# Thymol sulfate

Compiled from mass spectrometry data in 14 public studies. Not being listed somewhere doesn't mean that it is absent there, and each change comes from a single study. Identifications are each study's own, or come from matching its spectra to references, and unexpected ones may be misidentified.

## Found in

blood plasma (Homo sapiens)  10 studies
blood serum (Homo sapiens)  4 studies
urine (Homo sapiens)  3 studies
blood serum (Mus musculus)  1 study

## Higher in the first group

4-day vegetarian diet vs habitual omnivorous diet, in blood plasma of healthy omnivorous adult women: 3.6x (n=35)
4-day vegetarian diet vs habitual omnivorous diet, in urine of healthy omnivorous adult women: 3.9x (n=35)

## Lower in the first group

high-dose glucagon infusion 71 h vs before infusion, in blood plasma of healthy adults with overweight or obesity: 5.5x (n=10)